## Protein content of an Arabidopsis thaliana root-derived cell suspension culture [1-414 of 6624]

Cells isolated from Arabidopsis thaliana roots were grown in liquid Gamborg's B5 medium containing the auxin 2,4-D and the cytokinin kinetin, then ground in liquid nitrogen. Proteins were extracted in urea and SDS with pressure cycling, digested with trypsin and measured by label-free data-independent acquisition over a conventional 400–1200 m/z precursor range. The material comes from a study that tests DIA settings, so it describes one cultured cell line rather than intact root tissue.

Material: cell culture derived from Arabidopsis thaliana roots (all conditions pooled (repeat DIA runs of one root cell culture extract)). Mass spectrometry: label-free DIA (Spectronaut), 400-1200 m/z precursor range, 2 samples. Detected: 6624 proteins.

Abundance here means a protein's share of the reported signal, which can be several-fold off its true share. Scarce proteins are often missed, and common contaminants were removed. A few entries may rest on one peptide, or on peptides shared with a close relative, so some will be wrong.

| Gene | Name | Share (ppm) |
| --- | --- | --- |
| At1g07920 | Elongation factor 1-alpha | 9700 |
| BGLU21 | Beta-glucosidase 21 | 8900 |
| ER-ANT1 | ADP,ATP carrier protein ER-ANT1 | 6400 |
| GAPC2 | Glyceraldehyde-3-phosphate dehydrogenase GAPC2, cytosolic | 6200 |
| RPS27AB/RPS27AC | Ubiquitin-ribosomal protein eS31y fusion protein | 5600 |
| At5g02560 | Probable histone H2A.4 | 5100 |
| LTP2 | Non-specific lipid-transfer protein 2 | 4900 |
| At1g07660 | Histone H4 | 4300 |
| PBP1 | PYK10-binding protein 1 | 4200 |
| LOS1 | Elongation factor 2 | 4200 |
| AAC1 | ADP,ATP carrier protein 1, mitochondrial | 3900 |
| BGLU23 | Beta-glucosidase 23 | 3900 |
| RPS28A | Small ribosomal subunit protein eS28z/eS28y | 3800 |
| PME18 | Pectinesterase/pectinesterase inhibitor 18 | 3700 |
| ACT12/ACT4 | Actin-12 | 3700 |
| At5g08670/At5g08680/At5g08690 | ATP synthase subunit beta-1, mitochondrial | 3700 |
| ACT11 | Actin-11 | 3600 |
| MS1 | 5-methyltetrahydropteroyltriglutamate--homocysteine methyltransferase 1 | 3500 |
| ADH1 | Alcohol dehydrogenase class-P | 3300 |
| NDK1 | Nucleoside diphosphate kinase 1 | 3300 |
| HSP70-2 | Heat shock 70 kDa protein 2 | 3200 |
| ATPA | ATP synthase subunit alpha, mitochondrial | 3100 |
| At1g04820 | Tubulin alpha-2/alpha-4 chain | 2900 |
| RBG8 | Glycine-rich RNA-binding protein 8 | 2900 |
| RPS9B | Small ribosomal subunit protein uS4z | 2900 |
| JAL34 | Jacalin-related lectin 34 | 2800 |
| FER1 | Ferritin-1, chloroplastic | 2700 |
| SAHH1 | Adenosylhomocysteinase 1 | 2700 |
| At1g51540 | At1g51540 | 2500 |
| EIF4A1 | Eukaryotic initiation factor 4A-1 | 2500 |
| CYP19-2 | Peptidyl-prolyl cis-trans isomerase CYP19-2 | 2500 |
| PGDH1 | D-3-phosphoglycerate dehydrogenase 1, chloroplastic | 2500 |
| AT1G03230.1 |  | 2400 |
| ELF5A-2 | Eukaryotic translation initiation factor 5A-2 | 2400 |
| FSD1 | Superoxide dismutase [Fe] 1, chloroplastic | 2400 |
| GSTF2 | Glutathione S-transferase F2 | 2300 |
| TUBB8 | Tubulin beta-8 chain | 2300 |
| RPL9B | Large ribosomal subunit protein uL6z/uL6y | 2300 |
| DJ1A | Protein DJ-1 homolog A | 2300 |
| At1g53240 | Malate dehydrogenase 1, mitochondrial | 2200 |
| AAC2 | ADP,ATP carrier protein 2, mitochondrial | 2200 |
| RPS18A | Small ribosomal subunit protein uS13z/uS13y/uS13x | 2200 |
| At1g27860 | UPF0725 protein At1g27860 | 2100 |
| RAN4 | GTP-binding nuclear protein Ran-4 | 2100 |
| At1g53625 | Uncharacterized protein | 2100 |
| RPP2B | Large ribosomal subunit protein P2y | 2100 |
| PER30 | Peroxidase 30 | 2100 |
| RPL15A/RPL15B | Large ribosomal subunit protein eL15z | 2000 |
| ARP1 | Large ribosomal subunit protein uL3z | 2000 |
| RPL18C | Large ribosomal subunit protein eL18x | 2000 |
| RPS3AB | Small ribosomal subunit protein eS1y | 1900 |
| MCA1 | Protein MID1-COMPLEMENTING ACTIVITY 1 | 1900 |
| GSTU19 | Glutathione S-transferase U19 | 1900 |
| ENO2 | Bifunctional enolase 2/transcriptional activator | 1900 |
| RPS4D | Small ribosomal subunit protein eS4x | 1900 |
| At3g08030 | Uncharacterized protein At3g08030 | 1900 |
| RPS14B | Small ribosomal subunit protein uS11y | 1900 |
| ATTI1 | Defensin-like protein 195 | 1800 |
| BGLU15 | Beta-glucosidase 15 | 1800 |
| FBA8 | Fructose-bisphosphate aldolase 8, cytosolic | 1800 |
| LIG4 | DNA ligase 4 | 1700 |
| BGLU22 | Beta-glucosidase 22 | 1700 |
| MDH1 | Malate dehydrogenase 1, cytoplasmic | 1700 |
| RPS14A | Small ribosomal subunit protein uS11z | 1700 |
| TRX3 | Thioredoxin H3 | 1700 |
| NUCL1 | Nucleolin 1 | 1700 |
| CPN10 | 10 kDa chaperonin, mitochondrial | 1700 |
| MPT3 | Mitochondrial phosphate carrier protein 3, mitochondrial | 1700 |
| RPL10C | Large ribosomal subunit protein uL16x | 1700 |
| RACK1A | Small ribosomal subunit protein RACK1z | 1700 |
| RPS15AA | Small ribosomal subunit protein uS8z/uS8w | 1600 |
| At4g18090 | Transmembrane protein | 1600 |
| At1g08880/At1g54690 | Probable histone H2AXa | 1600 |
| At5g22880 | Histone H2B.10 | 1600 |
| At2g47410 | Bromo domain-containing protein | 1600 |
| MPPbeta | Probable mitochondrial-processing peptidase subunit beta, mitochondrial | 1600 |
| RGI5 | LRR receptor-like serine/threonine-protein kinase RGI5 | 1600 |
| PME16/PME35 | Probable pectinesterase/pectinesterase inhibitor 16 | 1600 |
| HSP70-1 | Heat shock 70 kDa protein 1 | 1600 |
| RPL5A | Large ribosomal subunit protein uL18z | 1600 |
| At5g19510 | Elongation factor 1-beta 2 | 1600 |
| LTP10 | Non-specific lipid-transfer protein 10 | 1600 |
| At3g25400 | dCTP pyrophosphatase 1 | 1600 |
| GRF4 | 14-3-3-like protein GF14 phi | 1600 |
| PER37 | Peroxidase 37 | 1600 |
| RPL7B | Large ribosomal subunit protein uL30y | 1500 |
| NDPK3 | Nucleoside diphosphate kinase III, chloroplastic/mitochondrial | 1500 |
| At1g75150 | DNA ligase-like protein | 1500 |
| NSP4 | Thiohydroximate-O-sulfate sulfur/sulfate-lyase (nitrile-forming) NSP4 | 1500 |
| VDAC1 | Mitochondrial outer membrane protein porin 1 | 1500 |
| RPS19B | Small ribosomal subunit protein eS19y | 1500 |
| RPL18AB | Large ribosomal subunit protein eL20y | 1500 |
| CICDH | Cytosolic isocitrate dehydrogenase [NADP] | 1500 |
| ACT8/ACT2 | Actin-8 | 1500 |
| CTIMC | Triosephosphate isomerase, cytosolic | 1500 |
| RPSaA | Small ribosomal subunit protein uS2z | 1500 |
| At2g31390 | Probable fructokinase-1 | 1400 |
| At2g19390 | Uncharacterized protein At2g19390 | 1400 |
| PDC1 | Pyruvate decarboxylase 1 | 1400 |
| ACO1 | Aconitate hydratase 1 | 1400 |
| At4g31540 | Exocyst subunit Exo70 family protein | 1400 |
| At5g23480 | SWIB/MDM2, Plus-3 and GYF domain-containing protein | 1400 |
| GRF10 | 14-3-3-like protein GF14 epsilon | 1400 |
| RPL14A | Large ribosomal subunit protein eL14z | 1400 |
| At5g11200 | RNA helicase | 1400 |
| JAL33 | Jacalin-related lectin 33 | 1400 |
| CDC48A | Cell division control protein 48 homolog A | 1400 |
| HSP70-10 | Heat shock 70 kDa protein 10, mitochondrial | 1400 |
| AHK2 | Histidine kinase 2 | 1400 |
| At5g38850 | Disease resistance protein | 1300 |
| At3g58610 | Ketol-acid reductoisomerase, chloroplastic | 1300 |
| TUFA | Elongation factor Tu, mitochondrial | 1300 |
| GLX1 | Lactoylglutathione lyase GLX1 | 1300 |
| ASP2 | Aspartate aminotransferase, cytoplasmic isozyme 1 | 1300 |
| FBA3 | Fructose-bisphosphate aldolase 3, chloroplastic | 1300 |
| At1g19680 | RING-type domain-containing protein | 1300 |
| LTP1 | Non-specific lipid-transfer protein 1 | 1300 |
| SUS1 | Sucrose synthase 1 | 1300 |
| CYP19-1 | Peptidyl-prolyl cis-trans isomerase CYP19-1 | 1300 |
| NAI2 | TSA1-like protein | 1300 |
| RPS13A | Small ribosomal subunit protein uS15z | 1300 |
| ALAAT1 | Alanine aminotransferase 1, mitochondrial | 1300 |
| RPL11A/RPL11B | Large ribosomal subunit protein uL5z | 1300 |
| PER34 | Peroxidase 34 | 1200 |
| RPL30C | Large ribosomal subunit protein eL30x | 1200 |
| At1g57720 | Probable elongation factor 1-gamma 2 | 1200 |
| RPS5A/RPS5B | Small ribosomal subunit protein uS7z | 1200 |
| RPS7B | Small ribosomal subunit protein eS7y | 1200 |
| AT5G62690.1 |  | 1200 |
| PER22 | Peroxidase 22 | 1200 |
| GRF3 | 14-3-3-like protein GF14 psi | 1200 |
| PGK3 | Phosphoglycerate kinase 3, cytosolic | 1200 |
| RPS12A | Small ribosomal subunit protein eS12z | 1200 |
| HTR4 | Histone H3.3 | 1200 |
| OFUT35 | O-fucosyltransferase 35 | 1200 |
| At3g15450 | Aluminum induced protein with YGL and LRDR motifs | 1200 |
| RPL23A | Large ribosomal subunit protein uL14x/uL14z/uL14y | 1200 |
| RPL22C | Large ribosomal subunit protein eL22y | 1200 |
| SUS4 | Sucrose synthase 4 | 1200 |
| PGD1 | 6-phosphogluconate dehydrogenase, decarboxylating 1, chloroplastic | 1200 |
| HSP90-3 | Heat shock protein 90-3 | 1100 |
| At2g17530 | non-specific serine/threonine protein kinase | 1100 |
| APX1 | L-ascorbate peroxidase 1, cytosolic | 1100 |
| CYP18-4 | Peptidyl-prolyl cis-trans isomerase CYP18-4 | 1100 |
| AT1G03220.1 |  | 1100 |
| VHA-A | V-type proton ATPase catalytic subunit A | 1100 |
| RPS6B | Small ribosomal subunit protein eS6y | 1100 |
| RPL27AB/RPL27AC | Large ribosomal subunit protein uL15y | 1100 |
| RPL17A | Large ribosomal subunit protein uL22z | 1100 |
| BAG7 | BAG family molecular chaperone regulator 7 | 1100 |
| RAN1 | GTP-binding nuclear protein Ran-1 | 1100 |
| IGPS | Indole-3-glycerol phosphate synthase, chloroplastic | 1100 |
| RPS11A | Small ribosomal subunit protein uS17z | 1100 |
| RPL10AA | Large ribosomal subunit protein uL1z | 1100 |
| LTP3 | Non-specific lipid-transfer protein 3 | 1100 |
| RPL8A | Large ribosomal subunit protein uL2z | 1100 |
| RPS16A | Small ribosomal subunit protein uS9z | 1100 |
| VDAC3 | Mitochondrial outer membrane protein porin 3 | 1100 |
| At2g21870 | Probable ATP synthase 24 kDa subunit, mitochondrial | 1100 |
| At1g78850 | EP1-like glycoprotein 3 | 1000 |
| RPL7AB | Large ribosomal subunit protein eL8y | 1000 |
| TCTP1 | Translationally-controlled tumor protein 1 | 1000 |
| NIT1 | Nitrilase 1 | 1000 |
| RPS3A | Small ribosomal subunit protein uS3z | 1000 |
| CAT3 | Catalase-3 | 1000 |
| RPL7AA | Large ribosomal subunit protein eL8z | 1000 |
| BIP1 | Heat shock 70 kDa protein BIP1 | 1000 |
| HDT2 | Histone deacetylase HDT2 | 1000 |
| FIB1 | rRNA 2'-O-methyltransferase fibrillarin 1 | 990 |
| PER38 | Peroxidase 38 | 980 |
| At2g20420 | Succinate--CoA ligase [ADP-forming] subunit beta, mitochondrial | 980 |
| RPL27B | Large ribosomal subunit protein eL27y | 970 |
| RPL12A | Large ribosomal subunit protein uL11z | 970 |
| SPDSYN1 | Spermidine synthase 1 | 960 |
| ARD1 | Acireductone dioxygenase 1 | 960 |
| PCK1 | Phosphoenolpyruvate carboxykinase (ATP) 1 | 960 |
| VHA-B1 | V-type proton ATPase subunit B1 | 960 |
| RPL13AB | Large ribosomal subunit protein uL13y | 950 |
| AT2G17930.1 |  | 950 |
| TIL | Temperature-induced lipocalin-1 | 950 |
| RPS7A | Small ribosomal subunit protein eS7z | 940 |
| RPS2A/RPS2B | Small ribosomal subunit protein uS5z | 940 |
| AT5G26260.1 |  | 940 |
| GSTF10 | Glutathione S-transferase F10 | 930 |
| ARF1 | ADP-ribosylation factor 1 | 930 |
| At4g17610 | tRNA (guanosine(18)-2'-O)-methyltransferase TARBP1 | 920 |
| ADK1 | Adenylate kinase 4 | 920 |
| PER32 | Peroxidase 32 | 910 |
| RBG2 | Glycine-rich RNA-binding protein 2, mitochondrial | 910 |
| GRF7 | 14-3-3-like protein GF14 nu | 910 |
| HSP90-2 | Heat shock protein 90-2 | 910 |
| RGGC | RGG repeats nuclear RNA binding protein C | 900 |
| GLL23 | Inactive GDSL esterase/lipase-like protein 23 | 900 |
| RPL4A | Large ribosomal subunit protein uL4z | 890 |
| HSP90-7 | Endoplasmin homolog | 890 |
| RPL13AC | Large ribosomal subunit protein uL13x | 880 |
| KIN12B | Kinesin-like protein KIN-12B | 880 |
| FBA6 | Fructose-bisphosphate aldolase 6, cytosolic | 880 |
| At1g24360 | 3-oxoacyl-[acyl-carrier-protein] reductase, chloroplastic | 870 |
| RPP0C | Large ribosomal subunit protein uL10x | 870 |
| HSP70-4 | Heat shock 70 kDa protein 4 | 870 |
| ATPC | ATP synthase subunit gamma, mitochondrial | 860 |
| PRXIIE | Peroxiredoxin-2E, chloroplastic | 860 |
| MPPalpha1 | Probable mitochondrial-processing peptidase subunit alpha-1, mitochondrial | 860 |
| At5g56420 | F-box/FBD/LRR-repeat protein At5g56420 | 850 |
| GSTF9 | Glutathione S-transferase F9 | 850 |
| At1g55200 | Kinase with adenine nucleotide alpha hydrolases-like domain-containing protein | 840 |
| RPP0B | Large ribosomal subunit protein uL10y | 830 |
| RBG7 | Glycine-rich RNA-binding protein 7 | 830 |
| RPS28C | Small ribosomal subunit protein eS28x | 830 |
| CDC73 | Protein CDC73 homolog | 830 |
| CPN60 | Chaperonin CPN60, mitochondrial | 820 |
| MBF1A | Multiprotein-bridging factor 1a | 820 |
| GLN1-2 | Glutamine synthetase cytosolic isozyme 1-2 | 820 |
| RPL10A | Large ribosomal subunit protein uL16z | 820 |
| PDH2 | Pyruvate dehydrogenase E1 component subunit beta-1, mitochondrial | 820 |
| TSN1 | Ribonuclease TUDOR 1 | 800 |
| At2g27730 | Uncharacterized protein At2g27730, mitochondrial | 800 |
| At5g20160 | H/ACA ribonucleoprotein complex subunit 2 | 800 |
| HDT3 | Histone deacetylase HDT3 | 800 |
| RPS27A/RPS27B | Small ribosomal subunit protein eS27z | 800 |
| RPL22B | Large ribosomal subunit protein eL22z | 800 |
| VHA-E1 | V-type proton ATPase subunit E1 | 790 |
| PHB4 | Prohibitin-4, mitochondrial | 790 |
| At3g52300 | ATP synthase subunit d, mitochondrial | 790 |
| LPD2 | Dihydrolipoyl dehydrogenase 2, mitochondrial | 780 |
| TKL-1 | Transketolase-1, chloroplastic | 780 |
| PSAT1 | Phosphoserine aminotransferase 1, chloroplastic | 780 |
| ZAR1 | Receptor protein kinase-like protein ZAR1 | 780 |
| P23-1 | Co-chaperone protein p23-1 | 770 |
| LAP1 | Leucine aminopeptidase 1 | 770 |
| CRT1 | Calreticulin-1 | 770 |
| GAPC1 | Glyceraldehyde-3-phosphate dehydrogenase GAPC1, cytosolic | 770 |
| HSP70-6 | Heat shock 70 kDa protein 6, chloroplastic | 770 |
| HINT1 | Adenylylsulfatase HINT1 | 760 |
| PLDALPHA1 | Phospholipase D alpha 1 | 760 |
| ACP2/ACP3 | Acyl carrier protein 2, chloroplastic | 760 |
| At4g26910 | Dihydrolipoyllysine-residue succinyltransferase component of 2-oxoglutarate dehydrogenase complex 2, mitochondrial | 760 |
| PBL20 | Probable serine/threonine-protein kinase PBL20 | 750 |
| CYP77A4 | Cytochrome P450 77A4 | 750 |
| HSP70-9 | Heat shock 70 kDa protein 9, mitochondrial | 750 |
| IDH1 | Isocitrate dehydrogenase [NAD] regulatory subunit 1, mitochondrial | 750 |
| AGP31 | Non-classical arabinogalactan protein 31 | 750 |
| RPT4B | 26S proteasome regulatory subunit S10B homolog B | 750 |
| CCT1 | T-complex protein 1 subunit alpha | 750 |
| RPL6A | Large ribosomal subunit protein eL6z | 740 |
| RPS15A | Small ribosomal subunit protein uS19u | 740 |
| MSD1 | Superoxide dismutase [Mn] 1, mitochondrial | 740 |
| CYP18-3 | Peptidyl-prolyl cis-trans isomerase CYP18-3 | 740 |
| RPS3AA | Small ribosomal subunit protein eS1z | 740 |
| OSM34 | Osmotin-like protein OSM34 | 730 |
| At5g12000 | RING-type E3 ubiquitin transferase | 730 |
| At1g58270 | Expressed protein | 730 |
| At5g47970 | Aldolase-type TIM barrel family protein | 730 |
| At4g34450 | Coatomer subunit gamma | 730 |
| PRXIIF | Peroxiredoxin-2F, mitochondrial | 730 |
| At5g13450 | ATP synthase subunit O, mitochondrial | 720 |
| CYSC1 | Bifunctional L-3-cyanoalanine synthase/cysteine synthase C1, mitochondrial | 720 |
| JAL35 | Jacalin-related lectin 35 | 720 |
| NLP5 | Protein NLP5 | 710 |
| RACK1C | Small ribosomal subunit protein RACK1x | 710 |
| EBP1 | ERBB-3 BINDING PROTEIN 1 | 710 |
| At1g09640 | Probable elongation factor 1-gamma 1 | 710 |
| METK4 | S-adenosylmethionine synthase 4 | 710 |
| RPL14B | Large ribosomal subunit protein eL14y | 710 |
| RIDA | Reactive Intermediate Deaminase A, chloroplastic | 710 |
| RGP1 | UDP-arabinopyranose mutase 1 | 700 |
| At1g54020 | GDSL esterase/lipase At1g54020 | 700 |
| CBF5 | H/ACA ribonucleoprotein complex subunit 4 | 690 |
| CSI3 | Protein CELLULOSE SYNTHASE INTERACTIVE 3 | 690 |
| GASA14 | Gibberellin-regulated protein 14 | 690 |
| ALDH7B4 | Aldehyde dehydrogenase family 7 member B4 | 690 |
| RPL27C | Large ribosomal subunit protein eL27x | 690 |
| RGTB2 | Geranylgeranyl transferase type-2 subunit beta 2 | 690 |
| AIR12 | Auxin-induced in root cultures protein 12 | 680 |
| PIP2-7 | Aquaporin PIP2-7 | 680 |
| PRXIIB | Peroxiredoxin-2B | 680 |
| VDAC2 | Mitochondrial outer membrane protein porin 2 | 680 |
| ACO3 | Aconitate hydratase 3, mitochondrial | 680 |
| AT5G13420.1 |  | 680 |
| At3g47520 | Malate dehydrogenase, chloroplastic | 670 |
| HIR1 | Hypersensitive-induced response protein 1 | 670 |
| PCAP1 | Plasma membrane-associated cation-binding protein 1 | 670 |
| ACT7 | Actin-7 | 670 |
| RPS10A | Small ribosomal subunit protein eS10z | 670 |
| GLL22 | GDSL esterase/lipase 22 | 660 |
| S-ACP-DES5 | Stearoyl-[acyl-carrier-protein] 9-desaturase 5, chloroplastic | 660 |
| RPS7C | Small ribosomal subunit protein eS7x | 660 |
| UXS5 | UDP-glucuronic acid decarboxylase 5 | 660 |
| RPS16B | Small ribosomal subunit protein uS9y | 660 |
| AVP1 | Pyrophosphate-energized vacuolar membrane proton pump 1 | 650 |
| RPS8A | Small ribosomal subunit protein eS8z | 650 |
| MORF8 | Multiple organellar RNA editing factor 8, chloroplastic/mitochondrial | 650 |
| At1g30230 | Elongation factor 1-delta 1 | 640 |
| CYP73A5 | Trans-cinnamate 4-monooxygenase | 640 |
| PAA2 | Proteasome subunit alpha type-6-B | 640 |
| RPL21A/RPL21E | Large ribosomal subunit protein eL21z/eL21y | 640 |
| CDKB2-1 | Cyclin-dependent kinase B2-1 | 640 |
| RPL31A/RPL31B/RPL31C | Large ribosomal subunit protein eL31z | 640 |
| TUBB9 | Tubulin beta-9 chain | 640 |
| At3g55410 | 2-oxoglutarate dehydrogenase, E1 subunit-like protein | 630 |
| DME | Transcriptional activator DEMETER | 630 |
| RPL13AA | Large ribosomal subunit protein uL13z | 630 |
| RPL34A | Large ribosomal subunit protein eL34z | 630 |
| PHOS32 | Universal stress protein PHOS32 | 620 |
| MDAR5 | Monodehydroascorbate reductase, chloroplastic/mitochondrial | 620 |
| CHC2 | Clathrin heavy chain 2 | 620 |
| ML3 | MD-2-related lipid-recognition protein 3 | 620 |
| TBR | Protein trichome birefringence | 610 |
| RPL7C | Large ribosomal subunit protein uL30x | 610 |
| SAM1 | S-adenosylmethionine synthase 1 | 610 |
| CCT7 | T-complex protein 1 subunit eta | 610 |
| At1g51965 | Pentatricopeptide repeat-containing protein At1g51965, mitochondrial | 610 |
| AOC4 | Allene oxide cyclase 4, chloroplastic | 610 |
| CYTC-1 | Cytochrome c-1 | 600 |
| At3g12390 | Nascent polypeptide-associated complex subunit alpha-like protein 1 | 600 |
| RPS19A | Small ribosomal subunit protein eS19z | 600 |
| At4g19470 | Leucine-rich repeat (LRR) family protein | 600 |
| At5g21105 | L-ascorbate oxidase | 590 |
| HSP70-14 | Heat shock 70 kDa protein 14 | 590 |
| ALATS | Alanine--tRNA ligase | 590 |
| CPN60B1 | Chaperonin 60 subunit beta 1, chloroplastic | 590 |
| SUMO1 | Small ubiquitin-related modifier 1 | 590 |
| RPL19C | Large ribosomal subunit protein eL19y | 590 |
| SSU1 | 3-isopropylmalate dehydratase small subunit 1 | 590 |
| PBD2 | Proteasome subunit beta type-2-B | 580 |
| NSP1 | Thiohydroximate-O-sulfate sulfur/sulfate-lyase (nitrile-forming) NSP1 | 580 |
| CYP81D11 | Cytochrome P450 81D11 | 580 |
| ASP4 | Aspartate aminotransferase, cytoplasmic isozyme 2 | 580 |
| MOD1 | Enoyl-[acyl-carrier-protein] reductase [NADH], chloroplastic | 570 |
| NRP2 | NAP1-related protein 2 | 570 |
| At2g38810 | Probable histone H2A variant 2 | 570 |
| RPS13B | Small ribosomal subunit protein uS15y | 570 |
| At1g48990 | F27J15.22 | 570 |
| At1g22510 | E3 ubiquitin-protein ligase RNF170 | 560 |
| At5g19440 | NAD-dependent epimerase/dehydratase domain-containing protein | 560 |
| PDIL1-1 | Protein disulfide isomerase-like 1-1 | 560 |
| NAD-ME2 | NAD-dependent malic enzyme 2, mitochondrial | 560 |
| PGM2 | Probable 2,3-bisphosphoglycerate-independent phosphoglycerate mutase 2 | 560 |
| RPS12C | Small ribosomal subunit protein eS12y | 560 |
| SIR | Assimilatory sulfite reductase (ferredoxin), chloroplastic | 550 |
| AT5G19770.1 |  | 550 |
| ANN2 | Annexin D2 | 550 |
| PDIL2-1 | Protein disulfide-isomerase like 2-1 | 550 |
| At3g51650 | Stress response NST1-like protein | 550 |
| UGT74B1 | UDP-glycosyltransferase 74B1 | 550 |
| CWINV1 | Beta-fructofuranosidase, insoluble isoenzyme CWINV1 | 540 |
| RPS3B | Small ribosomal subunit protein uS3y | 540 |
| RPS26B | Small ribosomal subunit protein eS26z | 540 |
| IIL1 | 3-isopropylmalate dehydratase large subunit, chloroplastic | 540 |
| IGMT5 | Indole glucosinolate O-methyltransferase 5 | 540 |
| PUP23 | Probable purine permease 23 | 530 |
| CARB | Carbamoyl phosphate synthase arginine-specific large chain, chloroplastic | 530 |
| At1g70730 | Probable phosphoglucomutase, cytoplasmic 2 | 530 |
| PER17 | Peroxidase 17 | 530 |
| PBA1 | Proteasome subunit beta type-6 | 530 |
| TOM9-2 | Mitochondrial import receptor subunit TOM9-2 | 530 |
| PPC2 | Phosphoenolpyruvate carboxylase 2 | 530 |
| CBSX3 | CBS domain-containing protein CBSX3, mitochondrial | 530 |
| MCM4 | DNA replication licensing factor MCM4 | 520 |
| PPC1 | Phosphoenolpyruvate carboxylase 1 | 520 |
| PAB1 | Proteasome subunit alpha type-2-A | 520 |
| At3g51330 | Eukaryotic aspartyl protease family protein | 520 |
| At1g56110 | Nucleolar protein 56 | 520 |
| NOP5-2 | Probable nucleolar protein 5-2 | 520 |
| At3g11710 | Lysine--tRNA ligase, cytoplasmic | 510 |
| At1g16820 | Vacuolar ATP synthase catalytic subunit-related / V-ATPase-related / vacuolar proton pump-like protein | 510 |
| SHM4 | Serine hydroxymethyltransferase 4 | 510 |
| GDI2 | Guanosine nucleotide diphosphate dissociation inhibitor 2 | 510 |
| GSTF6 | Glutathione S-transferase F6 | 510 |
| MDAR1 | Monodehydroascorbate reductase 1, peroxisomal | 510 |
| RPL24B | Large ribosomal subunit protein eL24y | 510 |
| RPL6C/RPL6B | Large ribosomal subunit protein eL6x | 510 |
| CSY4 | Citrate synthase 4, mitochondrial | 510 |
| SDH1-1 | Succinate dehydrogenase [ubiquinone] flavoprotein subunit 1, mitochondrial | 510 |
| At5g47030 | ATP synthase subunit delta', mitochondrial | 510 |
| XYL1 | Alpha-xylosidase 1 | 510 |
| PDIL1-4 | Protein disulfide isomerase-like 1-4 | 510 |
| PUMP1 | Mitochondrial uncoupling protein 1 | 510 |
| RPL30B | Large ribosomal subunit protein eL30y | 510 |
| DIM | Delta(24)-sterol reductase | 500 |
| MCM7 | DNA replication licensing factor MCM7 | 500 |
| TSB2 | Tryptophan synthase beta chain 2, chloroplastic | 500 |
| S-ACP-DES6 | Stearoyl-[acyl-carrier-protein] 9-desaturase 6, chloroplastic | 500 |
| At2g18940 | Pentatricopeptide repeat-containing protein At2g18940, chloroplastic | 500 |
| PAD1 | Proteasome subunit alpha type-7-A | 500 |
| FER3 | Ferritin-3, chloroplastic | 490 |
| PHB1 | Prohibitin-1, mitochondrial | 490 |
| RPS20A | Small ribosomal subunit protein uS10z/uS10x | 490 |
| GAMMACA3 | Gamma carbonic anhydrase 3, mitochondrial | 490 |
| GRF1 | 14-3-3-like protein GF14 chi | 480 |
| BTF3 | Basic transcription factor 3 | 480 |
| RPS10B | Small ribosomal subunit protein eS10y | 480 |
| HSP90-6 | Heat shock protein 90-6, mitochondrial | 480 |
| At1g75280 | Isoflavone reductase homolog P3 | 480 |
| CCT3 | T-complex protein 1 subunit gamma | 480 |
| At4g25900 | glucose-6-phosphate 1-epimerase | 480 |
| COX2 | Cytochrome c oxidase subunit 2 | 480 |
| At4g20830 | Berberine bridge enzyme-like 19 | 480 |
| RPS15AE | Small ribosomal subunit protein uS8my | 480 |
| CRK7 | Cysteine-rich receptor-like protein kinase 7 | 480 |
| AVPL2 | Pyrophosphate-energized membrane proton pump 3 | 480 |
| ENO1 | Enolase 1, chloroplastic | 480 |
| CPN20 | 20 kDa chaperonin, chloroplastic | 470 |
| GAPCP1 | Glyceraldehyde-3-phosphate dehydrogenase GAPCP1, chloroplastic | 470 |
| FRS10 | Putative protein FAR1-RELATED SEQUENCE 10 | 470 |
| PAPP5 | Serine/threonine-protein phosphatase 5 | 470 |
| AT4G10750.1 |  | 470 |
| At2g39580 | Zinc finger C3H1 domain protein | 470 |
| PAB8 | Polyadenylate-binding protein 8 | 470 |
| RPN7 | 26S proteasome non-ATPase regulatory subunit 6 homolog | 470 |
| HSP70-3 | Heat shock 70 kDa protein 3 | 470 |
| At2g47380/At3g62400 | Probable cytochrome c oxidase subunit 5C-1 | 470 |
| IBI1 | Aspartate--tRNA ligase 2, cytoplasmic | 470 |

Alongside translation factors, histones, actins, the glycolytic enzyme GAPC2 and mitochondrial ATP synthase and ADP/ATP carriers, the top of the list holds beta-glucosidases BGLU21 and BGLU23, PYK10-binding protein 1 and jacalin-related lectin 34. These are components of the ER body system that is characteristic of Arabidopsis roots. Suspension cells grown on 2,4-D are dedifferentiated, so their protein make-up need not match any cell type of an intact root. The replicates are repeat runs of one extract from one culture, so they show technical, not biological, variation.